# Homo sapiens ACTL6A, Actin-like protein 6A (entries 1 to 230 of 922)

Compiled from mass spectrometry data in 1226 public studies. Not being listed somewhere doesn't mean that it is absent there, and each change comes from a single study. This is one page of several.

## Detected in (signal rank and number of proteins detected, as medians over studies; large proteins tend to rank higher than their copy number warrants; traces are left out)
* 1321N1 cells — #220 of 11000 (1 study)
* pancreatic stellate cells — #210 of 4200 (1 study)
* Merkel cell carcinoma xenograft tumor (Homo sapiens with Mus musculus) — #560 of 11000 (1 study)
* COR-L24 cells — #510 of 8500 (1 study)
* KYSE-270 cells — #510 of 8300 (1 study)
* NALM-6 cells — #510 of 8100 (1 study)
* SW1463 cells — #570 of 8600 (1 study)
* neural stem cells — #620 of 8400 (2 studies, 430 to 820)
* neuroblastoma cells — #360 of 2700 (2 studies, 150 to 560)
* stem cell-derived cardiomyocyte aggregates — #450 of 4000 (1 study)
* LS1034 cells — #630 of 7900 (1 study)
* osteosarcoma cells — #610 of 7100 (1 study)
* brainstem organoids — #400 of 3000 (1 study)
* Flp-In T-REx 293 cells — #660 of 8300 (1 study)
* OECM-1 cells — #610 of 6700 (1 study)
* giant cell tumor of bone cells — #630 of 7000 (1 study)
* WaGa cells (Homo sapiens with Merkel cell polyomavirus) — #490 of 4200 (1 study)
* HK-2 cells (Homo sapiens with Severe acute respiratory syndrome coronavirus 2) — #500 of 4300 (1 study)
* brain organoids (Homo sapiens with Oropouche virus) — #550 of 5200 (1 study)
* KM12L4a cells — #580 of 5600 (1 study)
* LP-1 cells — #710 of 8100 (1 study)
* frontal lobe — #430 of 3000 (1 study)
* OPM-2 cells — #730 of 8100 (1 study)
* MFM223 and MDA-MB-231 cells — #670 of 6900 (1 study)
* colorectal cancer organoids — #650 of 6200 (3 studies, 530 to 1000)
* NCI-H660 cells — #800 of 9500 (1 study)
* SaOS-2 cells — #600 of 5400 (2 studies, 400 to 800)
* SK-N-BE(2) cells — #670 of 6600 (2 studies, 470 to 870)
* low-grade serous ovarian cancer cells — #480 of 3400 (1 study)
* acute myeloid leukemia cells — #560 of 4300 (1 study)
* D283 Med cells — #840 of 9600 (1 study)
* A375R cells — #660 of 5600 (1 study)
* peripheral blood leukocytes — #560 of 4100 (1 study)
* PeTa cells — #530 of 3700 (1 study)
* T-REx-293 cells — #750 of 7100 (2 studies, 740 to 760)
* U1 cells (Homo sapiens with Human immunodeficiency virus 1) — #720 of 6400 (1 study)
* LM3 cells — #650 of 5300 (1 study)
* lentoid bodies — #840 of 8700 (1 study)
* HK-2 cells — #630 of 4600 (2 studies, 510 to 760)
* epithelial cells — #500 of 2900 (1 study)
* SupT1 cells — #450 of 2300 (1 study)
* hematopoietic stem cells — #550 of 3500 (1 study)
* HL-60 cells — #640 of 4600 (6 studies, 410 to 3000)
* peripheral blood leukemia cells — #710 of 5600 (3 studies, 620 to 760)
* ventricular zone — #480 of 2600 (1 study)
* embryoid bodies — #810 of 7200 (1 study)
* iPSC-derived podocytes — #550 of 3400 (1 study)
* testis — #720 of 5700 (1 study)
* Calu-3 cells — #820 of 7400 (2 studies, 700 to 950)
* KMS-34 cells — #650 of 4700 (1 study)
* iPSC-derived cardiomyocyte differentiation culture — #630 of 4400 (1 study)
* A431 cells — #760 of 6200 (4 studies, 460 to 820)
* RPMI-8226 cells — #670 of 4900 (3 studies, 570 to 810)
* HEK293 Flp-In cells — #890 of 8400 (1 study)
* SU.86.86 cells — #870 of 7900 (1 study)
* MV4-11 cells — #800 of 6700 (5 studies, 540 to 1100)
* CD4+ CAR-T cells — #710 of 5100 (1 study)
* Ewing sarcoma cells — #850 of 7300 (1 study)
* SK-MEL-2 cells — #800 of 6600 (1 study)
* ERα-CALUX cells — #690 of 4700 (1 study)
* 1411H cells — #460 of 2100 (1 study)
* MM.1S cells — #760 of 5600 (8 studies, middle half 710 to 920)
* 293T cells (Homo sapiens with Severe acute respiratory syndrome coronavirus 2) — #880 of 7600 (1 study)
* iPSC-derived midbrain progenitor cells — #830 of 6700 (1 study)
* GSC456 glioblastoma stem cells — #860 of 7000 (1 study)
* Patu-T cells — #540 of 2800 (1 study)
* neural stem cell spheroids — #540 of 2600 (1 study)
* patient-derived glioblastoma cells — #670 of 4100 (1 study)
* medulloblastoma — #920 of 7700 (2 studies, 580 to 1300)
* Jurkat cells — #840 of 6300 (16 studies, middle half 690 to 950)
* BLM cells — #930 of 7700 (1 study)
* induced pluripotent stem cells — #880 of 7000 (20 studies, middle half 690 to 1200)
* HT-1080 cells — #750 of 5000 (5 studies, 520 to 1400)
* thymus — #590 of 3100 (1 study)
* Flp-In 293 cells — #930 of 7700 (1 study)
* BT-474 cells — #820 of 5800 (4 studies, 690 to 2800)
* PSN1 cells — #1000 of 8900 (1 study)
* cardiac organoids — #780 of 5200 (2 studies, 270 to 1300)
* OVCAR-3 cells — #930 of 7300 (3 studies, 540 to 1100)
* TT cells — #970 of 8100 (1 study)
* IMR-32 cells — #610 of 3200 (1 study)
* H441 cells — #950 of 7600 (3 studies, 820 to 1500)
* A673 cells — #840 of 5900 (2 studies, 740 to 940)
* AML cells — #840 of 6000 (3 studies, 620 to 1800)
* SK-MEL-147 cells — #980 of 8000 (1 study)
* SK-MEL-28 cells — #920 of 7000 (2 studies, 840 to 990)
* SU-DIPGXIII cells — #560 of 2600 (1 study)
* HEK293A cells — #730 of 4400 (1 study)
* QBI-293 cells — #930 of 7000 (1 study)
* bone marrow — #690 of 3800 (2 studies, 590 to 780)
* B cells — #600 of 2900 (3 studies, 560 to 1100)
* AC16 cells — #900 of 6500 (2 studies, 860 to 940)
* peripheral blood AML blasts — #840 of 5500 (1 study)
* LS180 cells — #1200 of 11000 (1 study)
* MelJuSo cells — #800 of 5000 (2 studies, 770 to 840)
* BeWo b30 cells — #720 of 4000 (1 study)
* K562 cells — #880 of 6000 (22 studies, middle half 670 to 1200)
* RC-K8 cells — #1000 of 7800 (1 study)
* SF188 cells — #600 of 2800 (1 study)
* HMC3 cells — #1000 of 8100 (2 studies, 990 to 1100)
* skin tumor — #920 of 6500 (1 study)
* neural progenitor cells — #870 of 5700 (5 studies, 400 to 1100)
* Huh7 cells (Homo sapiens with Severe acute respiratory syndrome coronavirus 2) — #880 of 5900 (2 studies, 760 to 1000)
* Mast97 cells — #1100 of 8700 (1 study)
* cerebral organoids — #870 of 5700 (8 studies, middle half 750 to 1300)
* Calu-3 cells (Homo sapiens with Severe acute respiratory syndrome coronavirus 2) — #990 of 7400 (4 studies, 640 to 1500)
* SH-SY5Y cells — #970 of 7100 (16 studies, middle half 760 to 1100)
* MAST109 cells — #1100 of 8700 (1 study)
* lymphoma cell lines — #1100 of 9100 (1 study)
* RS4;11 cells — #890 of 5800 (1 study)
* Kasumi-1 cells — #830 of 5000 (2 studies, 530 to 1100)
* SK-N-BE(2)-C cells — #800 of 4700 (1 study)
* SK-N-BE(2) cells (Homo sapiens with Human alphaherpesvirus 3) — #870 of 5600 (1 study)
* SCaBER cells — #860 of 5400 (1 study)
* MEG-01 cells — #1000 of 7300 (2 studies, 970 to 1000)
* Ishikawa cells — #860 of 5400 (2 studies, 440 to 1300)
* MIA PaCa-2 cells — #850 of 5200 (11 studies, middle half 730 to 1100)
* 451Lu cells — #740 of 4000 (1 study)
* HLE-B3 cells — #800 of 4600 (1 study)
* SK-MEL-239 cells — #810 of 4700 (1 study)
* GP2d cells — #930 of 6200 (1 study)
* A1847 cells — #780 of 4400 (1 study)
* SW480 cells — #970 of 6700 (8 studies, middle half 870 to 1100)
* OCI-Ly1 cells — #1100 of 7900 (1 study)
* UM-UC-3 cells — #770 of 4100 (2 studies, 84 to 1400)
* Ewing sarcoma xenograft tumors (Homo sapiens with Mus musculus) — #890 of 5600 (1 study)
* LPS141 cells — #970 of 6600 (1 study)
* MOLT-4 cells — #900 of 5600 (2 studies, 860 to 940)
* 92-1 cells — #660 of 2900 (1 study)
* U2OS cells — #870 of 5200 (18 studies, middle half 740 to 1100)
* mammary epithelial and breast cancer cell lines — #790 of 4300 (1 study)
* CD34+ bone marrow cells — #780 of 4100 (1 study)
* CD34+ hematopoietic stem/progenitor cells — #1000 of 7000 (1 study)
* PEO1 cells — #970 of 6300 (1 study)
* DKFZ-BT40 cells — #920 of 5600 (1 study)
* OV81.2 cells — #1000 of 7200 (1 study)
* NCI-H1975 cells — #910 of 5500 (2 studies, 860 to 960)
* HAP1 cells — #1000 of 7100 (11 studies, middle half 820 to 1200)
* SW620 cells — #870 of 5000 (6 studies, 700 to 1200)
* HEL92.1.7 cells — #940 of 5800 (1 study)
* HEK293 cells — #950 of 5900 (48 studies, middle half 800 to 1100)
* pluripotent stem cells — #920 of 5600 (1 study)
* mobilized peripheral blood CD34+ cells — #1100 of 8300 (1 study)
* H9 embryonic stem cells — #830 of 4600 (1 study)
* NB4 cells — #870 of 4900 (2 studies, 770 to 960)
* 293T cells — #910 of 5400 (2 studies, 860 to 960)
* NT2 cells — #970 of 6100 (2 studies, 600 to 1300)
* DKFZ-BT66 cells — #940 of 5700 (1 study)
* PL-21 cells — #950 of 5700 (1 study)
* EOL-1 cells — #960 of 5900 (1 study)
* iPSC-derived neurons — #1000 of 6800 (6 studies, 690 to 1800)
* kidney organoids — #780 of 3800 (2 studies, 760 to 800)
* SeAx cells — #740 of 3500 (1 study)
* SiHa cells — #480 of 1400 (1 study)
* Panc-1 cells — #970 of 5900 (7 studies, 660 to 1500)
* prostate cancer cells — #1100 of 7100 (3 studies, 640 to 1300)
* CD3+ T cells — #710 of 3100 (1 study)
* Ramos cells — #850 of 4500 (5 studies, 410 to 1800)
* MKL-1 cells (Homo sapiens with Merkel cell polyomavirus) — #800 of 3900 (1 study)
* CD4+ T cells — #920 of 5200 (4 studies, 420 to 1000)
* Panc 10.05 cells — #950 of 5500 (1 study)
* SNU-C5 cells (Homo sapiens with Escherichia coli) — #1200 of 9100 (1 study)
* KM12SM cells — #1000 of 6700 (1 study)
* RD cells — #1100 of 7700 (2 studies, 1000 to 1200)
* luminal progenitor cells — #980 of 5800 (1 study)
* trophectoderm-like cells — #1200 of 8600 (1 study)
* LUHMES cells — #890 of 4700 (2 studies, 760 to 1000)
* differentiated neural progenitor cells — #990 of 5900 (1 study)
* urothelial tumor cells — #790 of 3700 (1 study)
* UT-7 cells — #1000 of 5900 (1 study)
* CuFi-5 cells — #790 of 3700 (1 study)
* PLB-985 cells — #1000 of 5900 (1 study)
* pluripotent stem cell-derived neurons — #840 of 4100 (1 study)
* A375 cells — #1000 of 5900 (14 studies, middle half 830 to 1200)
* BT40 cells — #900 of 4600 (1 study)
* DAOY cells — #1000 of 5900 (2 studies, 870 to 1200)
* KCNR cells — #1200 of 8700 (1 study)
* Hep3B2.1-7 cells — #1100 of 6600 (1 study)
* C-28/I2 cells — #830 of 3800 (1 study)
* MD55A3 cells — #1200 of 7700 (1 study)
* SNU-C5 cells — #1200 of 8000 (1 study)
* LN-229 cells — #720 of 2900 (1 study)
* THP-1 cells — #950 of 5000 (16 studies, middle half 660 to 1100)
* CD4+CCR6+ T cells — #960 of 5000 (1 study)
* telencephalic organoids — #1000 of 5900 (1 study)
* ME-1 cells — #1000 of 5800 (1 study)
* LNCaP AI cells — #1100 of 6700 (1 study)
* SNU-423 cells — #1100 of 6600 (1 study)
* embryonic stem cells — #1100 of 7100 (6 studies, 350 to 2000)
* leukemic stem/progenitor cells — #1200 of 7800 (1 study)
* 143B cells — #920 of 4500 (1 study)
* Huh7 cells — #1100 of 7000 (12 studies, middle half 990 to 1300)
* PNT1A cells — #990 of 5300 (1 study)
* SCC13 cells — #900 of 4400 (1 study)
* BE(2)-C cells — #1000 of 5400 (2 studies, 800 to 1200)
* MNT-1 cells — #1000 of 5800 (2 studies, 450 to 1600)
* SKOV3-IP1 cells — #1100 of 6300 (1 study)
* KG-1 cells — #1100 of 6000 (1 study)
* MDA-MB-468 cells — #1100 of 6200 (4 studies, 750 to 2900)
* H4 cells — #990 of 5100 (1 study)
* cortical plate — #700 of 2600 (1 study)
* SK-N-SH cells (Homo sapiens with Severe acute respiratory syndrome coronavirus 2) — #950 of 4600 (1 study)
* RH36 cells — #910 of 4300 (1 study)
* MDA-MB-435 cells — #630 of 2000 (1 study)
* MCF7 and T47D cells — #1200 of 7400 (1 study)
* SEM cells — #1300 of 8100 (1 study)
* HPAC cells — #910 of 4300 (2 studies, 820 to 1000)
* HUVEC-CS cells — #1100 of 5900 (1 study)
* CD8+ CAR-T cells — #1100 of 6400 (1 study)
* imBMEP-A cells — #840 of 3500 (1 study)
* cultured cancer cells — #1300 of 8300 (1 study)
* Huh7 cells (Homo sapiens with SARS coronavirus) — #1100 of 6500 (1 study)
* HMy2.C1R cells — #1200 of 7700 (1 study)
* H1299 cells — #1200 of 7300 (3 studies, 1000 to 1300)
* HD-MB03 cells — #940 of 4300 (2 studies, 550 to 1300)
* NB1 cells — #1300 of 8300 (2 studies, 1000 to 1600)
* bladder cancer cell lines — #990 of 4900 (1 study)
* A2780 cells — #1100 of 6100 (4 studies, 640 to 2000)
* ovarian tumor — #1200 of 7300 (3 studies, 1100 to 1600)
* medulloblastoma tumor — #1300 of 8300 (1 study)
* HCC1937 cells — #910 of 4100 (1 study)
* KG-1a cells — #1100 of 6000 (1 study)
* A431/CCKBR cells — #850 of 3500 (1 study)
* HEL cells — #1100 of 5500 (1 study)
* GAMG cells — #1200 of 7000 (2 studies)
* SIG-M5 cells — #1100 of 5800 (1 study)
* pancreatic duct-like organoids — #1000 of 5200 (2 studies, 860 to 1200)
* stem cell-derived islets — #990 of 4700 (1 study)
* NT2-D1 cells — #1000 of 4800 (1 study)
* Caco-2 cells — #1000 of 4900 (6 studies, 220 to 2100)